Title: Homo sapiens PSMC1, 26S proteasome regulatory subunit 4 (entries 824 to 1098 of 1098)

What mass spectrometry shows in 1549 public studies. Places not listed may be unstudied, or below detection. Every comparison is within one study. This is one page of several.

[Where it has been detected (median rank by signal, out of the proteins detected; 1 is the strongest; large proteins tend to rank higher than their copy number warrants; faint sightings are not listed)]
- skin mast cells; no. 1200 of 2900 (1 study)
- left ventricle myocardium; no. 1200 of 2700 (2 studies, 870 to 1400)
- circulating osteoprogenitor cells; no. 1200 of 2900 (1 study)
- occipital cortex; no. 1400 of 3800 (1 study)
- meningioma; no. 1000 of 2100 (1 study)
- gastric tumor stroma; no. 880 of 1500 (1 study)
- myocardium; no. 1200 of 2800 (1 study)
- bronchoalveolar lavage fluid; no. 1300 of 3200 (2 studies)
- nasal secretions; no. 850 of 1400 (1 study)
- cerebellum; no. 1400 of 3700 (5 studies, 1300 to 2100)
- lymph node perfusate; no. 880 of 1500 (1 study)
- dermis; no. 1200 of 2500 (2 studies, 750 to 1500)
- exocrine pancreas; no. 1800 of 5800 (2 studies, 1200 to 2300)
- ocular surface; no. 930 of 1600 (1 study)
- SiHa cells; no. 890 of 1400 (1 study)
- duodenum; no. 920 of 1500 (1 study)
- parietal cortex; no. 1500 of 3700 (1 study)
- carotid artery; no. 1100 of 2200 (1 study)
- 1411H cells; no. 1100 of 2100 (1 study)
- HFE145 cells; no. 1200 of 2400 (1 study)
- soleus muscle; no. 1700 of 4700 (2 studies, 710 to 2600)
- carotid atherosclerotic plaque; no. 1300 of 3000 (2 studies, 980 to 1700)
- colon submucosa/wall; no. 1300 of 3000 (1 study)
- intracellular in epithelial cells (Pseudomonas aeruginosa with Homo sapiens); no. 1600 of 4200 (1 study)
- thyroid; no. 1100 of 2100 (2 studies, 800 to 1500)
- prostate; no. 1300 of 2500 (3 studies, 540 to 1600)
- lymph node; no. 1100 of 2000 (1 study)
- CD4+ CAR-T cells; no. 1800 of 5100 (1 study)
- jejunal enterocytes; no. 2000 of 6200 (1 study)
- alveoli; no. 960 of 1400 (1 study)
- white matter; no. 1600 of 3600 (3 studies, 840 to 1600)
- distal colon; no. 1000 of 1600 (1 study)
- MKN45 cells; no. 1300 of 2400 (1 study)
- motor cortex; no. 1500 of 3000 (1 study)
- thrombus; no. 1100 of 1800 (2 studies, 790 to 1400)
- pancreatic tumor stroma; no. 1200 of 1900 (1 study)
- adrenal medulla; no. 1300 of 2400 (1 study)
- sputum; no. 1300 of 2200 (2 studies, 1000 to 1600)
- exocrine pancreas parenchyma; no. 1400 of 2500 (1 study)
- Huh7 cells (Homo sapiens with Dengue virus); no. 1200 of 1800 (1 study)
- jejunal mucosa; no. 2300 of 6400 (1 study)
- anus; no. 1500 of 2600 (1 study)
- mural thrombus; no. 1200 of 1700 (1 study)
- decidua; no. 1300 of 1900 (1 study)
- aortic valve; no. 1800 of 3800 (1 study)
- HFF cells infected with parasites (Toxoplasma gondii with Homo sapiens); no. 1900 of 4000 (1 study)
- NUGC-4 cells; no. 1500 of 2300 (1 study)
- olfactory bulb; no. 1800 of 3000 (2 studies, 1500 to 2000)
- medulla oblongata; no. 2000 of 2900 (1 study)

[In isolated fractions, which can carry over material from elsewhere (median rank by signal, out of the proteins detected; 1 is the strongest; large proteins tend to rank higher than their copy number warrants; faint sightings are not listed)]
- Man-13 embryonic stem cells, culture medium; no. 77 of 2300 (1 study)
- fibroblasts, cytosol; no. 190 of 6100 (1 study)
- K562 cells, NP-40-soluble fraction; no. 190 of 5400 (1 study)
- fibroblasts, cytosol (Homo sapiens with Murine respirovirus); no. 200 of 5900 (1 study)
- engineered vascular tissue, ECM-enriched extract (guanidine); no. 250 of 7800 (1 study)
- red blood cells, membranes; no. 110 of 1100 (1 study)
- circulating angiogenic cells, culture medium; no. 130 of 1100 (1 study)
- engineered vascular tissue, soluble extract; no. 350 of 8100 (1 study)
- melanoma cells, 40S ribosomal subunits; no. 84 of 460 (1 study)
- primary NK cells, extracellular vesicles; no. 170 of 1700 (1 study)
- Huh7 cells, cytoplasm; no. 310 of 5700 (1 study)
- HCT116 cells, cytoplasm; no. 230 of 3000 (2 studies, 220 to 240)
- pancreatic cancer cell lines, culture medium; no. 280 of 4100 (1 study)
- naive pluripotent stem cells, chromatin; no. 330 of 5600 (1 study)
- PC-3 cells, membranes; no. 310 of 4600 (1 study)
- colorectal cancer cell lines, culture medium; no. 300 of 4100 (1 study)
- MIHA cells, extracellular vesicles; no. 200 of 1800 (1 study)
- lung cancer cell lines, culture medium; no. 310 of 4100 (1 study)
- HEK293F cells, cytoplasm; no. 370 of 5700 (1 study)
- virions (Zaire ebolavirus with Homo sapiens); no. 280 of 3300 (1 study)
- MT-2 cells, culture medium (Homo sapiens with human T-lymphotropic virus 1); no. 140 of 830 (1 study)
- LNCaP cells, extracellular vesicles; no. 310 of 3800 (1 study)
- HEK293 cells, soluble fraction; no. 340 of 4300 (1 study)
- NCI-H358 cells in decellularized lung scaffold, extracellular matrix extract (Homo sapiens with Rattus norvegicus); no. 280 of 3000 (1 study)
- breast fibroblasts, extracellular vesicles; no. 180 of 1100 (1 study)
- MDA-MB-231 cells, nucleus; no. 370 of 4600 (1 study)
- cancer-associated fibroblasts, culture medium; no. 360 of 4100 (1 study)
- BLaER1 cells, chromatin; no. 400 of 4800 (1 study)
- iPSC-derived cortical neurons, insoluble fraction; no. 340 of 3200 (1 study)
- DiFi cells, extracellular nanoparticles; no. 220 of 1300 (1 study)
- HCT116 cells, nucleus; no. 340 of 2900 (2 studies, 180 to 500)
- HEK293F cells, cytosol; no. 340 of 2900 (1 study)
- IMR-90 cells, soluble fraction; no. 540 of 7100 (1 study)
- HEK293T cells, extracellular vesicles; no. 300 of 2100 (3 studies, 260 to 330)
- HEK293 cells, cytosol; no. 390 of 3500 (1 study)
- MDA-MB-231 cells, sheddome supernatant; no. 300 of 2100 (1 study)
- Expi293F cells, extracellular vesicles; no. 350 of 2900 (1 study)
- foreskin fibroblasts, nucleus; no. 460 of 4500 (1 study)
- BEAS-2B cells, cytoplasm; no. 430 of 3800 (1 study)
- SW480 cells, extracellular vesicles; no. 310 of 2000 (1 study)
- KG-1a cells, SMA-resistant membranes; no. 360 of 2700 (1 study)
- MDA-MB-231 cells, cytosol; no. 460 of 4200 (1 study)
- 16HBE14o- cells, microvesicles; no. 440 of 3800 (1 study)
- H1299 cells, nuclear inclusions; no. 420 of 3300 (1 study)
- MIA PaCa-2 cells, membranes; no. 350 of 2300 (1 study)
- breast adipose tissue, extracellular vesicles; no. 350 of 2300 (1 study)
- U2OS cells, nucleus; no. 430 of 3100 (1 study)
- PANC-1 cells, extracellular vesicles; no. 390 of 2500 (1 study)
- HIPEC cells, extracellular vesicles (Homo sapiens with Human betaherpesvirus 5); no. 380 of 2300 (1 study)
- HEK293T cells, microsomes; no. 630 of 6400 (1 study)
- brain microvascular endothelial cells, extracellular vesicles; no. 370 of 2200 (2 studies, 240 to 500)
- HBEC34-KT cells, culture medium; no. 300 of 1400 (1 study)
- MM.1S cells, cell surface; no. 430 of 2900 (1 study)
- fibroblasts, nucleus; no. 650 of 6600 (1 study)
- MCF-7 cells, extracellular vesicles; no. 390 of 2400 (2 studies, 360 to 420)
- fibroblasts, nucleus (Homo sapiens with Murine respirovirus); no. 660 of 6600 (1 study)
- fetal cortex cerebroids, soluble ECM fraction; no. 450 of 2800 (1 study)
- PNT2 cells, membranes; no. 470 of 3000 (1 study)
- HEK293T cells, FUS droplets; no. 420 of 2400 (1 study)
- A549 cells, early endosomes (Homo sapiens with Influenza A virus); no. 750 of 7400 (1 study)
- C-33 A cells, cytoplasm; no. 420 of 2300 (1 study)
- HCC4018 cells, culture medium; no. 340 of 1500 (1 study)
- vascular smooth muscle cells, extracellular vesicles; no. 430 of 2300 (2 studies, 170 to 700)
- KE-37 cells, centrosomes; no. 500 of 3000 (1 study)
- MHCC97L cells, extracellular vesicles; no. 360 of 1500 (1 study)
- HCT116 cells, extracellular vesicles; no. 400 of 1800 (1 study)
- brain microvascular endothelial cells, extracellular vesicles (Homo sapiens with Escherichia coli); no. 330 of 1200 (1 study)
- IMR-90 cells, insoluble fraction; no. 820 of 7300 (1 study)
- HEK293F cells, nucleus; no. 700 of 5100 (1 study)
- HIPEC cells, extracellular vesicles; no. 460 of 2200 (1 study)
- NCI-H2081 cells, culture medium; no. 370 of 1400 (1 study)
- SK-OV-3 cells, extracellular vesicles; no. 340 of 1200 (1 study)
- Jurkat cells, extracellular vesicles; no. 550 of 3100 (2 studies, 390 to 720)
- nasal epithelial cells, mucus; no. 630 of 4000 (1 study)
- bronchial epithelial cells, mucus; no. 630 of 4000 (1 study)
- 16HBE14o- cells, microvesicles (Homo sapiens with Mycobacteroides abscessus); no. 690 of 4500 (1 study)
- LoVo cells, extracellular vesicles; no. 460 of 2000 (1 study)
- NGP cells, plasma membrane; no. 760 of 5500 (1 study)
- A549 cells, late endosomes (Homo sapiens with Influenza A virus); no. 880 of 7200 (1 study)
- virions (Human betaherpesvirus 5 with Homo sapiens); no. 490 of 2300 (2 studies, 380 to 610)
- A549 cells, culture medium; no. 550 of 2900 (2 studies, 350 to 750)
- MDA-MB-231 cells, culture medium; no. 550 of 2800 (2 studies, 390 to 710)
- MDA-MB-231 cells, extracellular vesicles; no. 450 of 1800 (4 studies, 170 to 510)
- RKO cells, culture medium; no. 500 of 2200 (1 study)
- fibroblasts, organelles; no. 870 of 6700 (1 study)
- foreskin fibroblasts, cytoplasm; no. 810 of 5900 (1 study)
- HEK293 cells, polysome fractions 9-10; no. 570 of 2900 (1 study)
- L363 cells, cell surface; no. 580 of 3000 (1 study)
- AMO-1 cells, cell surface; no. 550 of 2600 (3 studies, 330 to 660)
- HCT116 cells, membranes; no. 610 of 3100 (2 studies, 410 to 800)
- fibroblasts, organelles (Homo sapiens with Murine respirovirus); no. 900 of 6700 (1 study)
- AC16 cells, extracellular vesicles; no. 500 of 2000 (1 study)
- T128 cells, cell surface; no. 590 of 2800 (1 study)
- HEK293T cells, REEP5-positive ER membrane vesicles; no. 680 of 3700 (1 study)
- trophectoderm stem cells, nanovesicles; no. 510 of 2100 (1 study)
- LAPC-4 cells, extracellular vesicles; no. 840 of 5600 (1 study)
- SiHa cells, cytoplasm; no. 520 of 2200 (1 study)
- RL95-2 cells, extracellular vesicles; no. 430 of 1400 (1 study)
- U2OS cells, mitochondria-enriched membranes; no. 700 of 3900 (1 study)
- SU-DHL-5 cells, chromatin; no. 660 of 3400 (1 study)
- PC-3 cells, extracellular vesicles; no. 680 of 3600 (1 study)
- Caco-2 cells, extracellular vesicles; no. 470 of 1700 (1 study)
- retinal pigment epithelium, mitochondria-enriched fraction; no. 730 of 4100 (1 study)
- MDS-L cells, nucleus; no. 560 of 2400 (1 study)
- SH-SY5Y cells, extracellular neuromelanin-like granules; no. 500 of 1900 (1 study)
- COLO 205 cells, extracellular vesicles; no. 550 of 2100 (1 study)
- cerebral cortex, synaptoneurosomes; no. 880 of 5400 (1 study)
- Ewing sarcoma xenograft tumors, plasma membrane (Homo sapiens with Mus musculus); no. 520 of 1800 (1 study)
- MIA PaCa-2 cells, culture medium; no. 610 of 2600 (1 study)
- MDA-MB-231 cells, membranes; no. 790 of 4300 (1 study)
- U937 cells, culture medium; no. 560 of 2100 (1 study)
- iPSC-derived cardiac fibroblast matrix, decellularized extracellular matrix; no. 920 of 5700 (1 study)
- HUVEC, culture medium; no. 680 of 3100 (1 study)
- myotubes, culture medium; no. 610 of 2500 (1 study)
- iPSC-derived astrocytes, extracellular vesicles (Homo sapiens with JC polyomavirus); no. 740 of 3600 (1 study)
- HT-29 cells, extracellular vesicles; no. 600 of 2300 (1 study)
- MDA-MB-468 cells, culture medium; no. 620 of 2400 (1 study)
- umbilical vein endothelial cells, mitochondria; no. 690 of 2900 (1 study)
- ARH-77 cells, cell surface; no. 660 of 2500 (1 study)
- brain white matter, myelin; no. 890 of 4600 (1 study)
- seminal plasma, extracellular vesicles; no. 640 of 2200 (1 study)
- KM12L4a cells, culture medium; no. 710 of 2700 (1 study)
- MEG-01 cells, secretome; no. 660 of 2300 (1 study)
- BV-173 cells, cell surface; no. 690 of 2500 (1 study)
- fetal cortex cerebroids, cellular CHAPS-soluble fraction; no. 720 of 2700 (1 study)
- umbilical vein endothelial cells, mitochondria (Homo sapiens with Acinetobacter baumannii); no. 720 of 2600 (1 study)
- fibroblasts, mitochondria; no. 690 of 2300 (1 study)
- RPMI 8226 cells, cell surface; no. 840 of 3400 (1 study)
- pancreatic ductal adenocarcinoma cells, secretome; no. 800 of 3100 (1 study)
- rhabdomyosarcoma cells, membranes; no. 960 of 4500 (1 study)
- spinal cord, synaptoneurosomes; no. 1100 of 5500 (1 study)
- metastatic melanoma tissue, extracellular vesicles; no. 1200 of 6000 (1 study)
- SHEP21N cells, membranes; no. 840 of 3200 (1 study)
- liver, microsomes; no. 940 of 3800 (1 study)
- iPSC-derived astrocytes, extracellular vesicles; no. 920 of 3600 (1 study)
- neuroblastoma xenograft, plasma membrane; no. 1000 of 4300 (1 study)
- HNSCC cell lines, culture medium; no. 870 of 3000 (1 study)
- ASC52telo cells, extracellular vesicles; no. 980 of 3700 (1 study)
- fibroblasts, mitochondria-enriched membranes; no. 900 of 3100 (1 study)
- NB-EBC1 cells, plasma membrane; no. 1200 of 5000 (1 study)
- SW480 cells, culture medium; no. 990 of 3700 (2 studies, 550 to 1400)
- HEK293 cells, nucleoplasm; no. 980 of 3400 (1 study)
- NBL-S cells, plasma membrane; no. 1200 of 4800 (1 study)
- plasma cells, cell surface; no. 1000 of 3500 (1 study)
- cerebral cortex, microvessels; no. 1500 of 6100 (1 study)
- LS1034 cells, culture medium; no. 1600 of 5700 (1 study)
- angular gyrus, sarkosyl-insoluble fraction; no. 2200 of 7500 (1 study)

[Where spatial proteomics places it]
- proteasome; U2OS cells, Flp-In 293 cells, HEK293 cells, iPSC-CMs, CFBE41o- cells, A549 cells

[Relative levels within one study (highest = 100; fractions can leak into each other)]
- RKO cells 100, induced pluripotent stem cells 60, HT-29 cells 51
- HEL92.1.7 cells 100, MM6 cells 95, SIG-M5 cells 91, Mono-Mac-6 cells 88, down to ME-1 cells 36
- PNT2 cells membranes 100, SK-BR-3 cells membranes 37, Caco-2 cells membranes 21
- HFE cells 100, MKN cells 46, NUGC cells 45
- HCT116 cells 100, RPE1 cells 81, U2OS cells 75, HEK293T cells 52
- A431 cells 100, BLM cells 77, SK-MEL-147 cells 77, LPS141 cells 73, down to SK-MEL-2 cells 47
- HPAC cells 100, MIA PaCa-2 cells 86, Panc 10.05 cells 71, AsPC-1 cells 66, down to SW1990 cells 51
- GIN31 cells 100, GIN8 cells 73, astrocytes 50, GIN28 cells 41
- CaOV3 cells 100, NIH:OVCAR-3 cells 99, ES-2 cells 89, JHOC-5 cells 84, down to KURAMOCHI cells 47
- reticulocytes 100, red blood cells 91, bone marrow reticulocytes 47
- fractions of neural stem cells: cytosol 100, whole 73, nucleus 20
- fractions of MDA-MB-231 cells: small extracellular vesicles 100, blebbisomes 38, motile vesicles 33, large extracellular vesicles 20

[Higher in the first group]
- PeS-9 (4 µM, 48 h) vs DMSO vehicle [human 22Rv1 prostate cancer cells]: 1.6× (n=3)
- SARS-CoV-2 infection (24 h) vs mock [human Calu-3 cells]: 1.4× (n=3)
- 1% blood spike-in vs no blood [cerebrospinal fluid from human donors]: 11× (n=4)
- colon tumour vs non-tumour mucosa [extracellular vesicles isolated from the interstitium of human colon tissue]: 1.9× (n=10)
- colorectal adenocarcinoma vs matched benign colonic mucosa [colorectal adenocarcinoma tissue of colorectal cancer patients vs colonic mucosa of colorectal cancer patients]: 1.6× (n=15)
- heat shock vs control [crude chromatin fraction of human HEK293 cells]: 3.1× (n=3)
- heat shock followed by recovery vs control [crude chromatin fraction of human HEK293 cells]: 2.7× (n=3)
- Httex1 72Q-GFP vs GFP alone [urea-soluble insoluble fraction of human HEK293 cells transfected with huntingtin exon 1 constructs]: 31× (n=3)
- MG132 vs untreated, in wild type [mitochondria isolated from human HEK293 cells]: 1.8× (n=3)
- MG132 vs DMSO in complete medium [human HEK293T cells]: 1.6× (n=4)
- MG132 vs DMSO in cysteine-free medium [human HEK293T cells]: 1.6× (n=4)
- Zika virus infection vs mock, in empty-vector control cells [human Huh7.5 hepatoma cells transduced with lentivirus]: 1.9× (n=4)
- day 7 vs day 0 of differentiation [human imBMEP-A immortalized bone marrow erythroid progenitor cells]: 1.8× (n=8)
- hepatocellular carcinoma vs intrahepatic cholangiocarcinoma on normal liver [fresh-frozen tumour tissue from patients with liver or bile duct cancers]: 2.1× (n=6)
- fibrotic honeycomb airways vs non-fibrotic control airways [airway cells laser-microdissected from human lung tissue sections]: 1.5× (n=6)
- FGF2 (24 h) vs control [human MCF-7 breast cancer cells]: 1.8× (n=3)
- FGF4 (24 h) vs control [human MCF-7 breast cancer cells]: 1.6× (n=3)
- CPYPP (10 µM, 24 h) vs untreated [human MDA-MB-435 cells]: 1.7× (n=2)
- retinoic acid (7 days) vs vehicle [human SH-SY5Y neuroblastoma cells]: 1.6× (n=3)

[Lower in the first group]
- ARDS vs healthy control [sorted CD14++CD16- classical blood monocytes of adults]: 2.1× (n=4)
- adipogenic differentiation (14 days) vs undifferentiated [human bone marrow-derived mesenchymal stromal cells expanded in culture]: 1.5× (n=5)
- bone marrow (immature) reticulocytes vs circulating reticulocytes [human bone marrow reticulocytes vs human circulating reticulocytes isolated from peripheral blood]: 2.2× (n=4)
- L37AY40A mutant anastellin (30 µM, 24 h) vs untreated [conditioned basal media from primary human coronary artery smooth muscle cells]: quantified only in control (n=3)
- STM METTL3 inhibitor vs DMSO [secreted proteins in conditioned medium of cultured human cells]: 1.7× (n=4)
- STM METTL3 inhibitor vs DMSO [cultured human cells]: 1.3× (n=4)
- day 12 of hepatogenic differentiation vs day 0 undifferentiated [human induced pluripotent stem cells undergoing hepatogenic differentiation]: 1.5× (n=4)
- day 12 of HC3X differentiation vs day 0 undifferentiated [human induced pluripotent stem cells undergoing hepatogenic differentiation]: 1.5× (n=4)
- narciclasine (24 h) vs DMSO [human HMC3 microglial cells]: 1.6× (n=3)
- aneurysm tissue without thrombus vs control aorta [infrarenal abdominal aorta tissue from human adults]: 2.5× (n=5)
- day 11 of differentiation vs day 0 iPSCs [human Ff-I01 iPSCs differentiated into hepatocyte-like cells in 2D culture]: 1.3× (n=3)
- day 13 of differentiation vs day 0 iPSCs [human Ff-I01 iPSCs differentiated into hepatocyte-like cells in 2D culture]: 1.7× (n=3)
- day 17 of differentiation vs day 0 iPSCs [human Ff-I01 iPSCs differentiated into hepatocyte-like cells in 2D culture]: 1.9× (n=2)
- day 21 of differentiation vs day 0 iPSCs [human Ff-I01 iPSCs differentiated into hepatocyte-like cells in 2D culture]: 1.4× (n=3)
- palbociclib (7 days) vs DMSO, in serum-containing medium [human MDA-MB-231 breast cancer cells]: 1.7× (n=2)
- palbociclib (7 days) vs DMSO, serum-free medium for the last 24 h [human MDA-MB-231 breast cancer cells]: 1.4× (n=3)
- 50 nM IMP1088 for 18 h vs DMSO [membrane protein fraction (Triton X-114 detergent phase) of human SHEP21N neuroblastoma cells]: 1.5× (n=3)

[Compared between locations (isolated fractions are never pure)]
- primary adipocytes vs stromal vascular fraction [Homo sapiens]: 1.5× higher (n=7)
- heparin cation exchange peak vs protein extract [guanidine-HCl extracts of thoracic aortic aneurysm tissue from patients]: 3.4× lower (n=4)
- nucleus vs cytosol, resting cells [Homo sapiens CD4+ T cells]: 2.8× lower (n=3)
- membrane/organelle fraction vs cytosol, resting cells [Homo sapiens CD4+ T cells]: 2× lower (n=3)
- nucleus vs cytoplasm in mock-infected cells [Homo sapiens cultured cells]: 8× lower (n=4)
- supermeres vs extracellular vesicle pellet, 2D culture [conditioned medium of human DiFi colorectal cancer cells]: quantified only in EV pellet 2D (n=3)
- supermeres vs extracellular vesicle pellet, 3D culture [conditioned medium of human DiFi colorectal cancer cells]: quantified only in EV pellet 3D (n=3)
- nuclear vs cytoplasmic fraction, mock-infected [Homo sapiens foreskin fibroblasts]: 2.6× higher (n=3)
- HBMEC/ciB vs hCMEC/D3 plasma membrane [Homo sapiens plasma membrane]: 1.7× higher (n=3)
- nuclear fraction vs cytoplasmic fraction [Homo sapiens HEK293F cells]: 1.7× lower (n=4)
- microsomes vs cell lysate [human HEK293T cells expressing cleavable epitope-tagged REEP5]: 1.5× higher (n=3)
- microsomes vs cell lysate [human HEK293T cells expressing cleavable epitope-tagged SEC61b]: 1.7× higher (n=3)
- hepatic stellate cells vs hepatocytes [Homo sapiens]: 2.4× higher (n=3)
- HUVECs vs iPSCs [Homo sapiens]: 1.5× higher (n=3)
- KURAMOCHI vs NIHOVCAR3 cells [Homo sapiens]: 2.1× lower (n=6)
- KURAMOCHI vs CAOV3 cells [Homo sapiens]: 2.1× lower (n=6)
- liver sinusoidal endothelial cells vs hepatocytes [Homo sapiens]: 2.3× higher (n=3)
- MoVes vs small EVs [extracellular vesicles from human MDA-MB-231 breast cancer cells]: 2.8× lower (n=3)
- nucleus vs whole cell input [human neural stem cells]: 3.6× lower (n=4)
- nucleus vs cytosol [human neural stem cells]: 4.7× lower (n=4)
- stroma vs tumor epithelium [Homo sapiens]: 1.7× lower (n=15)
- RKO cells vs iPSCs [Homo sapiens]: 1.7× higher (n=3)
- small extracellular vesicles vs cell lysate [human SW480 colorectal cancer cells]: 3.4× lower (n=3)
- large extracellular vesicles vs cell lysate [human SW480 colorectal cancer cells]: 3.7× lower (n=3)
- small membrane-bound remnants vs cell lysate [human SW620 colorectal cancer cells]: 1.6× lower (n=3)

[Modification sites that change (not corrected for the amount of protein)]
- K430 ubiquitylation (GlyGly on lysine) (P62191): atrial fibrillation vs sinus rhythm [left atrial appendage tissue of patients undergoing cardiac valve surgery]: 2.2× lower (n=3)
- S370 phosphorylation (P62191): 10% serum (10 min) vs untreated [human DLD-1 cells]: 20× lower (n=4)
- Y25 phosphorylation (P62191): imatinib vs untreated in K562 [human K562 chronic myeloid leukemia cells and their imatinib-resistant derivative ImR]: 3.1× lower (n=4)
- Y439 phosphotyrosine (P62191): pirtobrutinib vs DMSO in wild-type BTK cells [human TMD8 lymphoma cells expressing BTK]: 1.9× lower (n=2)
- Y439 phosphotyrosine (P62191): pirtobrutinib vs DMSO in BTK L528W cells [human TMD8 lymphoma cells expressing BTK]: 1.8× lower (n=3)